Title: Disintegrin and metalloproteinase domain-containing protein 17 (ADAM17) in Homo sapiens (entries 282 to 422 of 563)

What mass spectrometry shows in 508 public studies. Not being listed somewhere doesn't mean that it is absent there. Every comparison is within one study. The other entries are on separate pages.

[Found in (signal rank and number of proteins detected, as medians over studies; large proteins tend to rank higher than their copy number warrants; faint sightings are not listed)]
  iPSC-derived neuronal cells  #4500 of 7600 (1 study)
  MV4-11 cells  #4000 of 6000 (3 studies, 2300 to 4500)
  medulloblastoma tumor  #4700 of 8300 (1 study)
  SUM159PT cells  #4400 of 7200 (1 study)
  ME-1 cells  #4000 of 5800 (1 study)
  KG-1a cells  #4100 of 6000 (1 study)
  AML cells  #4000 of 5700 (1 study)
  U1 cells (Homo sapiens with Human immunodeficiency virus 1)  #4200 of 6400 (1 study)
  EBC-1 cells  #4400 of 7100 (1 study)
  SKOV3-IP1 cells  #4200 of 6300 (1 study)
  CD4+ T cells  #4600 of 7700 (1 study)
  Mast97 cells  #5000 of 8700 (1 study)
  lymphoma cell lines  #5100 of 9100 (1 study)
  SKM-1 cells  #4100 of 6000 (1 study)
  osteoblasts  #4500 of 7100 (1 study)
  medulloblastoma  #4700 of 7700 (2 studies, 4700 to 4800)
  GAMG cells  #4400 of 6600 (1 study)
  MEG-01 cells  #4600 of 7300 (2 studies, 4200 to 5100)
  SK-N-BE(2) cells  #4500 of 6800 (2 studies, 4100 to 4900)
  SK-MEL-147 cells  #4900 of 8000 (1 study)
  choroid plexus organoids  #4400 of 6300 (1 study)
  pancreatic neuroendocrine neoplasm  #4600 of 7000 (1 study)
  osteosarcoma cells  #4600 of 7100 (1 study)
  MelJuSo cells  #4500 of 6700 (1 study)
  GSC456 glioblastoma stem cells  #4600 of 7000 (1 study)
  IMR-90 cells  #4800 of 7500 (1 study)
  leukemic stem/progenitor cells  #5000 of 7800 (1 study)
  NCI-H1975 cells  #5100 of 7900 (1 study)
  Jurkat cells  #5200 of 8400 (2 studies, 5100 to 5400)
  Huh7 cells (Homo sapiens with MERS coronavirus)  #4700 of 6900 (1 study)
  kidney tubulointerstitium  #4700 of 6800 (1 study)
  T-REx-293 cells  #5400 of 8900 (1 study)
  COR-L24 cells  #5300 of 8500 (1 study)
  KCNR cells  #5400 of 8700 (1 study)
  SEM cells  #5300 of 8100 (1 study)
  BLM cells  #5100 of 7700 (1 study)
  SW1463 cells  #5400 of 8600 (1 study)
  prostate cancer cells  #6500 of 9600 (1 study)
  Merkel cell carcinoma xenograft tumor (Homo sapiens with Mus musculus)  #7200 of 11000 (1 study)

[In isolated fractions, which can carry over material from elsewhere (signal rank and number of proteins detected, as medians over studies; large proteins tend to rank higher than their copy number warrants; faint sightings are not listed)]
  monocytes, cell surface  #38 of 500 (1 study)
  HaCaT cells, cell surface  #65 of 1100 (1 study)
  THP-1 cells, cell surface  #52 of 540 (1 study)
  N/TERT keratinocytes, cell surface  #120 of 2800 (1 study)
  colorectal cancer organoids, culture medium  #160 of 3700 (1 study)
  T128 cells, cell surface  #180 of 2800 (1 study)
  kidney organoids, cell surface  #68 of 350 (1 study)
  myotubes, culture medium  #190 of 2500 (1 study)
  HFFF-TERT fibroblasts, cell surface  #160 of 1900 (2 studies, 110 to 220)
  CD138+ myeloma plasma cells, cell surface  #88 of 510 (1 study)
  CD14+ monocytes, cell surface  #91 of 500 (1 study)
  plasma cells, cell surface  #240 of 3500 (1 study)
  B cells, cell surface  #85 of 380 (1 study)
  A549 cells, early endosomes (Homo sapiens with Influenza A virus)  #380 of 7400 (1 study)
  pancreatic stellate cells, cell surface  #220 of 1800 (1 study)
  B-ALL cell lines, cell surface  #140 of 750 (1 study)
  SEM cells, cell surface  #260 of 2400 (1 study)
  HEK293T cells, REEP5-positive ER membrane vesicles  #330 of 3700 (1 study)
  HBEC34-KT cells, culture medium  #400 of 5000 (1 study)
  PANC-1 cells, cell surface  #220 of 1400 (1 study)
  TOM-1 cells, cell surface  #280 of 2300 (1 study)
  MIA PaCa-2 cells, cell surface  #210 of 1300 (1 study)
  B cells, cell surface (Homo sapiens with Human gammaherpesvirus 4)  #120 of 410 (1 study)
  myeloma cell lines, cell surface  #180 of 850 (1 study)
  REH cells, cell surface  #290 of 2300 (1 study)
  KOPN-8 cells, cell surface  #290 of 2100 (1 study)
  RPMI 8226 cells, cell surface  #360 of 2900 (2 studies, 350 to 360)
  BEL-1 cells, cell surface  #320 of 2300 (1 study)
  A549 cells, late endosomes (Homo sapiens with Influenza A virus)  #630 of 7200 (1 study)
  PANC-1 cells, culture medium  #260 of 1200 (1 study)
  BJAB cells, cell surface  #240 of 940 (1 study)
  metastatic melanoma tissue, extracellular vesicles  #650 of 6000 (1 study)
  monocyte-derived macrophages, cell surface  #250 of 890 (1 study)
  HEK293T cells, SEC61b-positive ER membrane vesicles  #380 of 1700 (1 study)
  ARH-77 cells, cell surface  #470 of 2500 (1 study)
  L363 cells, cell surface  #520 of 3000 (1 study)
  pancreatic cancer cell lines, cell surface  #570 of 3600 (1 study)
  RS4;11 cells, cell surface  #500 of 2600 (1 study)
  SUP-B15 cells, cell surface  #510 of 2300 (1 study)
  COLO 205 cells, culture medium  #530 of 2200 (1 study)
  BV-173 cells, cell surface  #610 of 2500 (1 study)
  SH-SY5Y cells, cell surface  #630 of 2300 (1 study)
  MM.1S cells, cell surface  #710 of 2900 (1 study)
  HCT116 cells, culture medium  #660 of 2500 (1 study)
  trophectoderm stem cells, extracellular vesicles  #650 of 2300 (1 study)
  LS1034 cells, culture medium  #1100 of 5700 (1 study)
  HEK293T cells, extracellular vesicles  #980 of 4200 (1 study)
  HEK293T cells, microsomes  #1200 of 6400 (1 study)
  MRC-5 cells, membranes  #810 of 2800 (1 study)
  AMO-1 cells, cell surface  #890 of 3300 (3 studies, 630 to 920)
  iPSC-derived astrocytes, extracellular vesicles  #960 of 3600 (1 study)
  SHEP21N cells, membranes  #920 of 3200 (1 study)
  iPSC-derived astrocytes, extracellular vesicles (Homo sapiens with JC polyomavirus)  #1000 of 3600 (1 study)
  HCT116 cells, membranes  #1100 of 3800 (1 study)
  SW480 cells, culture medium  #1300 of 5100 (1 study)
  glioblastoma cells, mitochondria-associated membranes  #1700 of 7500 (1 study)

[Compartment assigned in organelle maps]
  plasma membrane  U2OS cells, Flp-In 293 cells, MRC-5 cells, fibroblasts, HCC827 cells, liver, iNeurons

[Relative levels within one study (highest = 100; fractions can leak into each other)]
  biliary tract cancer cell lines 100, upper aerodigestive tract cancer cell lines 65, central nervous system cancer cell lines 59, esophagus cancer cell lines 57, down to haematopoietic and lymphoid cancer cell lines 30
  SUM149PT cells 100, BT-20 cells 88, MDA-MB-157 cells 75, T47D cells 72, down to HCC1419 cells 54
  TOM-1 cells cell surface 100, REH cells cell surface 89, SEM cells cell surface 88, KOPN-8 cells cell surface 69, down to EBV B lymphoblastoid cells cell surface 15
  KYSE-270 cells 100, SU.86.86 cells 79, TT cells 20, COR-L24 cells 11
  SK-N-AS cells 100, CAL-33 cells 90, HEK293T cells 40, Jurkat cells 23
  fractions of HEK293T cells: REEP5-positive ER membrane vesicles 100, microsomes 22, whole 8
  fractions of HEK293T cells: SEC61b-positive ER membrane vesicles 100, microsomes 15, whole 8

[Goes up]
  6 Gy irradiation (48 h) vs untreated, in PBRM1 knockout cells [human 1BR3-hTERT immortalized fibroblasts]: 1.7-fold (n=2)
  vemurafenib (24 h) vs untreated [human A375 melanoma cells]: 1.6-fold (n=3)
  24 h after induction vs uninduced, both DMSO vehicle [chromatin fraction of human BLaER1 cells]: 3.3-fold (n=3)
  microsatellite stable colorectal cancer vs healthy colon [newly synthesized secreted proteins in culture medium of patient-derived colon organoids]: 7.2-fold (n=3)
  1% O2 vs 20% O2 for 7 days [primary human coronary artery endothelial cells cultured for 7 days]: 1.6-fold (n=5)
  covalent PIN1 inhibitor CL41 vs DMSO [cultured human cells]: 1.5-fold (n=2)
  covalent PIN1 inhibitor CL71 vs DMSO [cultured human cells]: 1.4-fold (n=2)
  differentiated glioma cells vs glioma stem-like cells [conditioned medium of patient-derived human glioblastoma cell lines MGG4, MGG6 and MGG8]: quantified only in differentiated cells (n=3)
  AOX expression in COX6B1 knockout vs COX6B1 knockout [human HEK293 cells]: 1.5-fold (n=3)
  cPDS vs untreated [human HEK293T cells]: 1.9-fold (n=5)
  PNPLA3-I148M vs wild-type PNPLA3 [human Hep3B hepatoma cells with endogenous PNPLA3 (HiBiT-tagged)]: 1.3-fold (n=8)
  MG132 (from 2 h after infection) vs no MG132, in vaccinia virus infection at 12 h [human HFFF-TERT fibroblasts]: 1.3-fold (n=3)
  HCMV lacking UL148 vs wild-type HCMV [cell surface of human HF-TERT fibroblasts infected with HCMV for 72 h]: 2-fold (n=2)
  HCMV lacking UL148 and UL148D vs wild-type HCMV [cell surface of human HF-TERT fibroblasts infected with HCMV for 72 h]: 3.3-fold (n=2)
  Torin2 (24 h) vs DMSO [human HMC3 microglial cells]: 1.7-fold (n=3)
  RSL3 vs vehicle (DMSO) [human HT-1080 fibrosarcoma cells]: 1.3-fold (n=3)
  serum starvation (0.01% FBS, 1 day) vs complete medium [proliferative early-passage human IMR90 lung fibroblasts]: 1.6-fold (n=3)
  day 17 of differentiation vs day 0 [human induced pluripotent stem cells differentiated into keratinocytes in culture]: 1.7-fold (n=5)
  day 4 of differentiation vs day 0 iPSCs [human Ff-I01 iPSCs differentiated into hepatocyte-like cells in 2D culture]: 1.5-fold (n=2)
  day 7 of differentiation vs day 0 iPSCs [human Ff-I01 iPSCs differentiated into hepatocyte-like cells in 2D culture]: 1.9-fold (n=3)
  day 9 of differentiation vs day 0 iPSCs [human Ff-I01 iPSCs differentiated into hepatocyte-like cells in 2D culture]: 1.6-fold (n=3)
  day 11 of differentiation vs day 0 iPSCs [human Ff-I01 iPSCs differentiated into hepatocyte-like cells in 2D culture]: 2.1-fold (n=3); this study has 3 more such comparisons
  ATP6V1E1 knockdown vs non-targeting control [lysosomes isolated by Lyso-IP from human K562 CRISPRi cells (total lysosomal extract)]: 1.5-fold (n=3)
  differentiation day 1 (24 h) vs proliferating myoblasts (day -1) [immortalized human KM155C25 skeletal muscle satellite cells]: 1.4-fold (n=3)
  palbociclib (7 days) vs DMSO, in serum-containing medium [human MDA-MB-231 breast cancer cells]: 1.9-fold (n=2)
  palbociclib (7 days) vs DMSO, serum-free medium for the last 24 h [human MDA-MB-231 breast cancer cells]: 1.5-fold (n=3)
  CPYPP (10 µM, 24 h) vs untreated [human MDA-MB-435 cells]: 4.6-fold (n=2)
  RMC-7977 (168 h) vs DMSO [human PANC-1 pancreatic cancer cells]: 1.6-fold (n=3)
  IL-1β priming vs unprimed [conditioned medium of placenta-derived mesenchymal stromal cells from human donors]: 1.7-fold (n=3)
  day 18 vs day 0 of neuronal induction, 2D culture [human ReNcell neural stem cells differentiated into neurons]: 1.5-fold (n=2)
  day 8 vs day 0 of neuronal induction, 3D culture [human ReNcell neural stem cells differentiated into neurons]: 1.4-fold (n=2)
  day 18 vs day 0 of neuronal induction, 3D culture [human ReNcell neural stem cells differentiated into neurons]: 1.5-fold (n=2)
  palbociclib alone (enlarged) vs palbociclib plus Torin1 for 6 days [human RPE1 cells arrested in G1 with palbociclib]: 1.4-fold (n=3)
  FT671 vs DMSO, undifferentiated [human SH-SY5Y neuroblastoma cells]: 1.7-fold (n=3)
  retinoic acid in 10% FBS for 6 days vs undifferentiated [human SH-SY5Y neuroblastoma cells]: 2.7-fold (n=3)
  differentiation for 10 days vs undifferentiated, wild type [human SH-SY5Y neuroblastoma cells]: 1.8-fold (n=3)
  PMA-differentiated M0 macrophages vs undifferentiated THP-1 monocytes [PMA-differentiated human THP-1 macrophages vs human THP-1 cells]: 2.5-fold (n=3)
  prostratin vs untreated [human U1 promonocytic cells latently infected with HIV-1]: 1.3-fold (n=3)